# Whole-cell proteome of the Spodoptera frugiperda Sf21 insect cell line (1 to 311 of 4990)

Sf21 cells come from ovarian tissue of the fall armyworm moth, Spodoptera frugiperda, and are a standard host for baculovirus-based recombinant protein production. Whole-cell lysates of the cultured cells were digested and fractionated at high pH to measure the proteome deeply. Proteins were identified against gene models predicted from a newly assembled Sf21 genome, so many carry provisional locus names.

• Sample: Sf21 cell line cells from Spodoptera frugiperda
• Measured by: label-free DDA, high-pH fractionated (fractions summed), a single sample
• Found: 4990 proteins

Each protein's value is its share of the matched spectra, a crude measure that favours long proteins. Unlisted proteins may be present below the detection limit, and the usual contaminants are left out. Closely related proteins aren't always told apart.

• LOC118280629 (Tubulin alpha chain): 6200 ppm
• SFRICE003522.2 (Heat shock 70 kDa protein cognate 4): 5100 ppm
• LOC118264040 (Actin, cytoplasmic A3a): 4000 ppm
• LOC118277469 (Uncharacterized protein LOC118277469 isoform X1): 3700 ppm
• LOC118265080 (Muscle-specific protein 300 kDa isoform X1): 3300 ppm
• LOC118265900 (vesicle-fusing ATPase): 3000 ppm
• LOC118277206 (Tubulin beta chain): 3000 ppm
• LOC118272072 (Elongation factor 1-alpha): 2900 ppm
• LOC118278910 (Histone H4): 2700 ppm
• LOC118279039 (ADP/ATP translocase): 2500 ppm
• LOC118264677 (myosin heavy chain, non-muscle): 2400 ppm
• LOC118267743 (Spectrin beta chain, non-erythrocytic 2): 2400 ppm
• LOC118266886 (eIF-2-alpha kinase activator GCN1): 2200 ppm
• LOC118278906 (Histone H2B): 2100 ppm
• LOC118262844 (Importin-5): 2000 ppm
• SFRICE_016610 (Fatty acid synthase): 1900 ppm
• LOC118274453 (Clathrin heavy chain): 1800 ppm
• LOC118272650 (Protein disulfide-isomerase): 1800 ppm
• LOC118277354 (Tubulin beta chain): 1700 ppm
• LOC118265815 (Midasin): 1600 ppm
• LOC118278624 (Phosphate carrier protein, mitochondrial): 1500 ppm
• LOC118269427 (E1 ubiquitin-activating enzyme): 1500 ppm
• LOC118262946 (Protein purity of essence isoform X1): 1500 ppm
• LOC118271777 (glutathione transferase): 1400 ppm
• LOC118265881 (ATP synthase subunit alpha): 1400 ppm
• LOC118274724 (Eukaryotic translation initiation factor 3 subunit C): 1400 ppm
• SFRICE_011143 (thioredoxin-dependent peroxiredoxin): 1300 ppm
• LOC118278469 (Spectrin beta chain, non-erythrocytic 1): 1300 ppm
• LOC118270530 (Lamin-C): 1300 ppm
• LOC118269132 (Pre-mRNA-processing-splicing factor 8): 1300 ppm
• LOC118269697 (glutamate dehydrogenase): 1300 ppm
• LOC118278594 (U5 small nuclear ribonucleoprotein 200 kDa helicase): 1300 ppm
• LOC118272280 (Prolyl endopeptidase): 1300 ppm
• LOC118277426 (Protein 4.1 homolog isoform X1): 1200 ppm
• LOC118274220 (Cullin-associated NEDD8-dissociated protein 1): 1200 ppm
• LOC118279920 (T-complex protein 1 subunit epsilon): 1200 ppm
• LOC118268879 (Staphylococcal nuclease domain-containing protein 1): 1200 ppm
• SFRICE_002296 (40S ribosomal protein S12): 1200 ppm
• LOC118265711 (Piwi-like protein Siwi): 1200 ppm
• LOC118265583 (Leucine-rich PPR motif-containing protein, mitochondrial): 1200 ppm
• LOC118272707 (Nucleoprotein TPR): 1100 ppm
• LOC118281274 (Calreticulin): 1100 ppm
• LOC118279335 (Importin-7 isoform X1): 1100 ppm
• LOC118280717 (Ankyrin-3 isoform X1): 1100 ppm
• LOC118271228 (40S ribosomal protein S3): 1100 ppm
• Q95V35 (Small ribosomal subunit protein eS1): 1100 ppm
• SFRICE_004554 (FK506-binding protein): 1100 ppm
• LOC118281561 (Pyruvate kinase): 1100 ppm
• LOC118272319 (Aminopeptidase): 1100 ppm
• LOC118270957 (Nucleosome assembly protein 1-like 1 isoform X1): 1100 ppm
• LOC118267677 (Pyruvate carboxylase): 1100 ppm
• SFRICE_005745 (Coatomer subunit alpha): 1100 ppm
• LOC118269187 (ADP-ribosylation factor): 1100 ppm
• LOC118265952 (Small ribosomal subunit protein uS4): 1100 ppm
• RpS10 (Small ribosomal subunit protein eS10): 1000 ppm
• LOC118272196 (Small ribosomal subunit protein RACK1): 1000 ppm
• LOC118263272 (Rab GDP dissociation inhibitor): 1000 ppm
• LOC118278502 (ATP-citrate synthase): 1000 ppm
• Hsp60 (Heat shock protein 60): 1000 ppm
• LOC118281587 (T-complex protein 1 subunit delta): 1000 ppm
• SFRICE_004313 (SFRICE_004313): 990 ppm
• LOC118261863 (Poly [ADP-ribose] polymerase): 980 ppm
• LOC118274470 (Eukaryotic translation initiation factor 3 subunit A): 980 ppm
• SFRICE_011448 (Serine hydroxymethyltransferase): 970 ppm
• LOC126912510 (Ubiquitin carboxyl-terminal hydrolase 7): 970 ppm
• LOC118262857 (Nucleoside diphosphate kinase): 950 ppm
• SFRICE_024329 (26S proteasome regulatory subunit 8): 950 ppm
• LOC118269926 (Heterogeneous nuclear ribonucleoprotein A1, A2/B1 homolog): 940 ppm
• LOC118270971 (Protein mini spindles isoform X1): 940 ppm
• SFRICE_008262 (SFRICE_008262): 920 ppm
• SFRICE_000446 (HECT-type E3 ubiquitin transferase): 910 ppm
• LOC118265757 (Translation elongation factor 2): 910 ppm
• L8B8V1 (Glucosidase II subunit alpha): 910 ppm
• LOC118262833 (Citrate synthase): 910 ppm
• SFRICE_005992 (SFRICE_005992): 900 ppm
• LOC118275379 (Bifunctional glutamate/proline--tRNA ligase): 900 ppm
• LOC118268178 (Myosin heavy chain 95F isoform X1): 890 ppm
• LOC118278579 (Protein mahjong): 890 ppm
• SFRICE_013406 (SFRICE_013406): 890 ppm
• LOC118275766 (RNA helicase): 890 ppm
• LOC118271647 (GMP synthase (glutamine-hydrolyzing)): 890 ppm
• SFRICE_015281 (SFRICE_015281): 880 ppm
• LOC118276055 (Endoribonuclease Dicer): 870 ppm
• LOC118274007 (T-complex protein 1 subunit gamma): 870 ppm
• LOC118269022 (26S proteasome non-ATPase regulatory subunit 2): 870 ppm
• LOC118272864 (Large ribosomal subunit protein eL18): 860 ppm
• LOC118263235 (Coatomer subunit beta): 850 ppm
• LOC118264000 (Eukaryotic peptide chain release factor GTP-binding subunit ERF3A isoform X1): 850 ppm
• LOC118279494 (Polyadenylate-binding protein): 850 ppm
• LOC118267453 (26S proteasome non-ATPase regulatory subunit 1): 850 ppm
• LOC118272081 (Protein disulfide-isomerase): 850 ppm
• A0A5Q0TYT9 (glutathione transferase): 850 ppm
• SFRICE_012234 (Trifunctional enzyme subunit alpha, mitochondrial): 840 ppm
• LOC118268830 (DNA-directed RNA polymerase subunit): 840 ppm
• LOC118270792 (DNA replication licensing factor MCM6): 830 ppm
• LOC118273315 (HEAT repeat-containing protein 1): 820 ppm
• LOC118267430 (Nuclear valosin-containing protein-like): 820 ppm
• LOC118269247 (Ubiquitin carboxyl-terminal hydrolase): 820 ppm
• LOC118277869 (DNA replication licensing factor MCM2): 810 ppm
• LOC118262446 (RNA helicase): 810 ppm
• LOC118281112 (La-related protein 1 isoform X1): 810 ppm
• LOC118274629 (AP complex subunit beta): 810 ppm
• LOC118278850 (Aldo-keto reductase family 1 member B1-like isoform X1): 800 ppm
• LOC118273433 (Nucleolar protein 58): 800 ppm
• LOC118268095 (Proliferation-associated protein 2G4): 800 ppm
• LOC118271157 (N-alpha-acetyltransferase 15, NatA auxiliary subunit): 800 ppm
• LOC118272015 (glutathione transferase): 790 ppm
• LOC118272436 (Splicing factor 3B subunit 3): 790 ppm
• SFRICE_003980 (SFRICE_003980): 790 ppm
• eIF-5A (Eukaryotic translation initiation factor 5A): 790 ppm
• SFRICE_012467 (CCR4-NOT transcription complex subunit 1): 780 ppm
• LOC118266754 (Elongation factor Tu): 780 ppm
• LOC118266664 (Chromodomain-helicase-DNA-binding protein Mi-2 homolog isoform X1): 780 ppm
• LOC118274820 (RNA helicase): 770 ppm
• LOC118266326 (serine--tRNA ligase): 770 ppm
• LOC118273474 (Nuclear pore complex protein Nup93-like): 770 ppm
• LOC118268862 (NFX1-type zinc finger-containing protein 1 isoform X1): 770 ppm
• LOC118270324 (MICOS complex subunit MIC60): 760 ppm
• LOC118271650 (26S proteasome regulatory subunit 7): 760 ppm
• LOC118272723 (Maternal protein tudor isoform X1): 760 ppm
• LOC118263830 (leucine--tRNA ligase): 760 ppm
• LOC118262349 (Spectrin alpha chain isoform X1): 760 ppm
• A0A9R0D818 (SFRICE_000369): 760 ppm
• LOC118263612 (Small ribosomal subunit protein uS5): 750 ppm
• SFRICE_003059 (Large ribosomal subunit protein uL1): 750 ppm
• LOC118268814 (Trifunctional purine biosynthetic protein adenosine-3): 750 ppm
• LOC118262426 (Cytosolic non-specific dipeptidase): 740 ppm
• LOC118276012 (Ras GTPase-activating-like protein IQGAP1): 740 ppm
• LOC118278690 (Uncharacterized protein LOC118278690 isoform X1): 740 ppm
• LOC118269190 (Clustered mitochondria protein homolog): 740 ppm
• LOC118262744 (Nuclear pore complex protein Nup205): 740 ppm
• LOC118262309 (116 kDa U5 small nuclear ribonucleoprotein component): 740 ppm
• LOC118271897 (Dolichyl-diphosphooligosaccharide--protein glycosyltransferase subunit 1): 740 ppm
• LOC118275905 (26S proteasome regulatory subunit 4): 740 ppm
• LOC118271964 (Succinate dehydrogenase [ubiquinone] flavoprotein subunit, mitochondrial): 730 ppm
• LOC118268905 (DNA repair protein RAD50): 730 ppm
• LOC118271581 (RNA-binding protein lark isoform X1): 730 ppm
• LOC118267106 (40S ribosomal protein S15Aa): 730 ppm
• SFRICE_004363 (14-3-3 protein zeta): 720 ppm
• LOC118274901 (RRP12-like protein): 720 ppm
• LOC118277549 (Exportin-2): 720 ppm
• SFRICE_002848 (DNA replication licensing factor MCM4): 720 ppm
• SFRICE_013970 (SFRICE_013970): 720 ppm
• LOC118281725 (5'-3' exoribonuclease 1): 720 ppm
• SFRICE_005014 (Elongator complex protein 1): 720 ppm
• LOC118281057 (RuvB-like helicase): 720 ppm
• LOC118270285 (DNA-directed RNA polymerase subunit): 710 ppm
• LOC126911027 (Eukaryotic translation initiation factor 3 subunit H): 710 ppm
• LOC118268960 (Structural maintenance of chromosomes protein): 710 ppm
• SFRICE_006884 (Probable arginine--tRNA ligase, cytoplasmic): 710 ppm
• LOC118274277 (Isoleucine--tRNA ligase, cytoplasmic): 710 ppm
• LOC118265867 (rootletin-like): 700 ppm
• LOC126910632 (Signal transducer and activator of transcription): 700 ppm
• LOC118263189 (Aspartate aminotransferase): 700 ppm
• LOC118263319 (97 kDa heat shock protein isoform X1): 700 ppm
• LOC118273496 (Adenosylhomocysteinase): 690 ppm
• LOC118270231 (RNA helicase): 690 ppm
• LOC118271558 (Mitochondrial-processing peptidase subunit beta): 690 ppm
• LOC118272415 (Cytochrome b-c1 complex subunit 2, mitochondrial): 680 ppm
• LOC126911992 (Transcription elongation factor SPT6): 680 ppm
• LOC118265857 (DnaJ homolog subfamily C member 13 isoform X1): 670 ppm
• LOC118275408 (RNA-binding protein 4.1 isoform X1): 670 ppm
• LOC118270667 (Uncharacterized protein LOC118270667): 670 ppm
• LOC118262928 (60S ribosomal protein L7a): 670 ppm
• LOC118267312 (Splicing factor 3B subunit 1): 670 ppm
• LOC118273940 (DNA helicase): 650 ppm
• LOC118275350 (Ribosome-binding protein 1 isoform X1): 650 ppm
• LOC118273547 (Clavesin-1-like): 650 ppm
• LOC126911574 (Translationally-controlled tumor protein homolog): 650 ppm
• LOC118265479 (RNA-binding protein Rsf1): 650 ppm
• LOC118263544 (Chromatin-remodeling complex ATPase chain Iswi isoform X1): 650 ppm
• LOC118266810 (Plasminogen activator inhibitor 1 RNA-binding protein): 650 ppm
• SFRICE_000460 (SFRICE_000460): 650 ppm
• SFRICE_009139 (SFRICE_009139): 650 ppm
• LOC118269798 (peptidylprolyl isomerase): 650 ppm
• SFRICE_032560 (SFRICE_032560): 650 ppm
• LOC126912474 (Small subunit processome component 20 homolog): 650 ppm
• LOC118275939 (DNA replication licensing factor MCM5): 650 ppm
• SFRICE_008035 (Eukaryotic translation initiation factor 5): 640 ppm
• LOC118277864 (AFG3-like protein 2): 640 ppm
• LOC118275459 (Baculoviral IAP repeat-containing protein 6 isoform X1): 640 ppm
• LOC118282455 (Dipeptidyl peptidase 3): 640 ppm
• LOC118269470 (Enolase): 640 ppm
• SFRICE_009718 (SFRICE_009718): 640 ppm
• LOC118281452 (Eukaryotic translation initiation factor 4 gamma 3 isoform X1): 630 ppm
• LOC118262575 (ATPase family AAA domain-containing protein 3A homolog): 630 ppm
• LOC118273926 (Uncharacterized protein LOC118273926): 630 ppm
• LOC118263352 (Kinesin-related protein 4): 630 ppm
• RpL8 (Large ribosomal subunit protein uL2): 630 ppm
• LOC118273040 (Transcription-associated protein 1 isoform X1): 630 ppm
• LOC118276309 (T-complex protein 1 subunit theta): 630 ppm
• LOC118273084 (Prohibitin): 630 ppm
• LOC118276643 (Dynamin-like GTPase OPA1, mitochondrial): 630 ppm
• LOC118264042 (Aconitate hydratase, mitochondrial): 620 ppm
• LOC118262080 (MATH and LRR domain-containing protein PFE0570w): 620 ppm
• LOC118280356 (Coatomer subunit gamma): 620 ppm
• LOC118273186 (Lysine--tRNA ligase): 620 ppm
• LOC118265968 (RNA helicase): 620 ppm
• LOC118270631 (Nucleolar protein 56): 610 ppm
• LOC118266429 (Inactive selenide, water dikinase-like protein): 610 ppm
• LOC118270106 (Programmed cell death 6-interacting protein): 610 ppm
• LOC118279006 (Uncharacterized protein LOC118279006): 610 ppm
• SFRICE_006310 (Uridine 5'-monophosphate synthase): 610 ppm
• LOC118265323 (Exportin-1): 610 ppm
• LOC118267047 (Ribosomal protein L23A): 610 ppm
• SFRICE_005766 (SFRICE_005766): 610 ppm
• LOC118278145 (U5 small nuclear ribonucleoprotein 200 kDa helicase): 600 ppm
• LOC118271659 (Serine/threonine-protein kinase TOR): 600 ppm
• LOC118276240 (Structural maintenance of chromosomes protein): 600 ppm
• LOC118262539 (Fanconi anemia group D2 protein): 600 ppm
• LOC118280010 (Talin-1): 590 ppm
• LOC118269191 (AP-2 complex subunit alpha): 590 ppm
• LOC118273232 (Cullin-3 isoform X1): 590 ppm
• SFRICE_001075 (FACT complex subunit): 590 ppm
• LOC118272617 (SUMO-activating enzyme subunit): 590 ppm
• LOC118262797 (Large ribosomal subunit protein uL18): 580 ppm
• LOC118273449 (Probable 26S proteasome non-ATPase regulatory subunit 3): 580 ppm
• LOC118262502 (Phosphoglycerate kinase): 580 ppm
• SFRICE_004002 (SFRICE_004002): 580 ppm
• LOC118274396 (Unconventional myosin-IXa isoform X1): 580 ppm
• SFRICE014504.2 (DnaJ homolog subfamily A member 1): 580 ppm
• SFRICE_003131 (Vesicle-fusing ATPase): 580 ppm
• LOC118278241 (Deoxyuridine 5'-triphosphate nucleotidohydrolase): 570 ppm
• SFRICE_000258 (Large ribosomal subunit protein eL14): 570 ppm
• LOC118272766 (Eukaryotic translation initiation factor 3 subunit L): 570 ppm
• SFRICE015252.2 (Hypoxia up-regulated protein 1): 570 ppm
• LOC118269382 (26S proteasome non-ATPase regulatory subunit 11): 570 ppm
• LOC118262156 (glutamate synthase (NADH)): 570 ppm
• LOC118274213 (Large ribosomal subunit protein uL22): 560 ppm
• LOC118271915 (Inositol-3-phosphate synthase): 560 ppm
• LOC118281266 (Guanine nucleotide-binding protein-like 3 homolog): 560 ppm
• SFRICE_003576 (Transaldolase): 560 ppm
• SFRICE_001493 (SFRICE_001493): 560 ppm
• LOC118275263 (Protein transport protein SEC23): 560 ppm
• LOC118271747 (Calcyclin-binding protein): 560 ppm
• LOC118272150 (cystathionine gamma-lyase): 560 ppm
• LOC118264822 (Adenylosuccinate lyase): 560 ppm
• LOC118266728 (Beta-galactosidase): 550 ppm
• LOC118268244 (Uncharacterized protein LOC118268244): 550 ppm
• LOC118274167 (DENN domain-containing protein Crag isoform X1): 550 ppm
• LOC118279949 (Large ribosomal subunit protein uL14): 550 ppm
• LOC118272324 (Nucleoporin NUP188): 550 ppm
• LOC118261860 (Coatomer subunit gamma): 550 ppm
• LOC118269749 (Phenylalanine--tRNA ligase beta subunit): 550 ppm
• LOC118270812 (Aminopeptidase W07G4.4): 550 ppm
• A0A5Q0TYY9 (Dedicator of cytokinesis protein 9): 550 ppm
• LOC118261831 (Phospholipase A-2-activating protein): 550 ppm
• LOC118264749 (Eukaryotic translation initiation factor 3 subunit D): 540 ppm
• LOC118275869 (Myosin-I heavy chain isoform X1): 540 ppm
• LOC118272363 (Adenylate kinase): 540 ppm
• LOC118280581 (Protein transport protein Sec24C isoform X1): 540 ppm
• LOC118276516 (protein O-GlcNAc transferase): 540 ppm
• LOC118275639 (Structural maintenance of chromosomes protein): 540 ppm
• SFRICE_008873 (SFRICE_008873): 540 ppm
• LOC118269317 (Valine--tRNA ligase): 540 ppm
• SFRICE_015382 (polo kinase): 540 ppm
• SFRICE_013274 (SFRICE_013274): 540 ppm
• SFRICE_031634 (RNA helicase): 540 ppm
• hsp83 (Heat shock protein 83): 540 ppm
• LOC118263990 (protein kinase C): 540 ppm
• LOC118262464 (Isocitrate dehydrogenase): 540 ppm
• LOC118263635 (Protein lava lamp-like): 540 ppm
• LOC126912494 (Probable enoyl-CoA hydratase, mitochondrial): 530 ppm
• LOC118262492 (DNA replication licensing factor MCM7): 530 ppm
• LOC118272229 (NPC intracellular cholesterol transporter 1 isoform X1): 530 ppm
• LOC118279217 (Uncharacterized protein LOC118279217): 530 ppm
• LOC118269149 (Maternal protein exuperantia): 530 ppm
• LOC118274918 (Serine/threonine-protein phosphatase): 530 ppm
• SFRICE_004061 (Lon protease homolog, mitochondrial): 530 ppm
• LOC118281765 (Phosphoribosylformylglycinamidine synthase): 520 ppm
• LOC118271762 (Uncharacterized protein LOC118271762): 520 ppm
• LOC118278805 (T-complex protein 1 subunit eta): 520 ppm
• SFRICE_002773 (SFRICE_002773): 520 ppm
• A0A2H1VL06 (40S ribosomal protein S5): 510 ppm
• LOC118267378 (fumarate hydratase): 510 ppm
• LOC118263584 (Probable glutamine--tRNA ligase): 510 ppm
• SFRICE010915.2 (Glutathione S-transferase GST omega1): 510 ppm
• SFRICE_001954 (Bromodomain adjacent to zinc finger domain protein 1A): 500 ppm
• LOC118281740 (Nuclear pore complex protein Nup160 homolog): 500 ppm
• LOC118262403 (UDP-glucose:glycoprotein glucosyltransferase): 500 ppm
• LOC118263464 (Inosine-5'-monophosphate dehydrogenase): 500 ppm
• LOC118278202 (Aminomethyltransferase): 500 ppm
• SFRICE_006418 (SFRICE_006418): 500 ppm
• SFRICE_001666 (protein-synthesizing GTPase): 500 ppm
• LOC118273582 (enhancer of mRNA-decapping protein 4): 500 ppm
• RpL32 (Large ribosomal subunit protein eL32): 500 ppm
• LOC118264668 (Hydroxysteroid dehydrogenase-like protein 2): 500 ppm
• SFRICE_016652 (SFRICE_016652): 500 ppm
• LOC118277075 (Far upstream element-binding protein 3 isoform X1): 500 ppm
• LOC118281649 (2-oxoglutarate dehydrogenase, mitochondrial): 500 ppm
• LOC126911968 (Methionine aminopeptidase 2): 500 ppm
• LOC118268182 (ATP synthase subunit beta): 500 ppm
• LOC118280944 (Nuclear pore complex protein Nup98-Nup96): 490 ppm
• LOC118274608 (Uncharacterized protein LOC118274608): 490 ppm
• LOC118267240 (1-Cys peroxiredoxin): 490 ppm
• LOC118262008 (Signal recognition particle subunit SRP72): 490 ppm
• LOC118263321 (Eukaryotic translation initiation factor 5B): 490 ppm
• LOC118273317 (non-specific serine/threonine protein kinase): 490 ppm
• SFRICE_016363 (SFRICE_016363): 490 ppm
• LOC118262525 (Amidophosphoribosyltransferase): 490 ppm
• LOC118275626 (Probable ATP-dependent RNA helicase spindle-E): 490 ppm
• LOC118273727 (DNA-directed RNA polymerase subunit beta): 490 ppm
• SFRICE_041661 (Presequence protease, mitochondrial): 490 ppm
• LOC118262157 (Cyclin-G-associated kinase): 490 ppm
• LOC126912518 (Small ribosomal subunit protein uS2): 490 ppm
• LOC118269754 (Uncharacterized protein LOC118269754): 480 ppm
• LOC118272434 (Cohesin subunit SA-1 isoform X1): 480 ppm
• LOC118271282 (Proteasome subunit alpha type): 480 ppm
• LOC118264892 (3-hydroxyacyl-CoA dehydrogenase type-2): 480 ppm
• RpS28 (Small ribosomal subunit protein eS28): 480 ppm
• LOC118280961 (Ran GTPase-activating protein 1-like): 480 ppm

Cytoskeletal and housekeeping proteins lead the list: tubulins, cytoplasmic actin, the Hsc70 chaperone, elongation factor 1-alpha and core histones. Very large proteins such as the 300 kDa nesprin-like protein, GCN1 and midasin rank high partly because amounts are estimated from spectrum counts, which favour long proteins. The piRNA-pathway Argonaute Siwi is also among the more abundant proteins.